Title: Caenorhabditis elegans CELE_Y17G7B.17, Myeloid leukemia factor

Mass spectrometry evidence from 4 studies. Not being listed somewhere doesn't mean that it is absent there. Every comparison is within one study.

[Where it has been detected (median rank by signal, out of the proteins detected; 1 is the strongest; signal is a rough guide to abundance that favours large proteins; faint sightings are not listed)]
• young adult | #3500 of 5400 (1 study)

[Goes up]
• day 6 vs day 0, wild type, in insoluble protein aggregates from Caenorhabditis elegans: 1.5x (n=3)
• day 5 vs day 1 of adulthood, wild type, in whole adult C. elegans worms: 1.6x (n=4)
• day 15 vs day 1 of adulthood, wild type, in whole adult C. elegans worms: 2.3x (n=4)
• cisplatin (300 ug/ml, 6 h) vs untreated, in sek-1 mutants, in 1-day-old adult Caenorhabditis elegans sek-1 mutant worms: 1.5x (n=4)

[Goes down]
• UV-B (60 mJ/cm2, 6 h) vs mock treatment, in whole L1 larvae of Caenorhabditis elegans (wild type N2): 1.6x (n=5)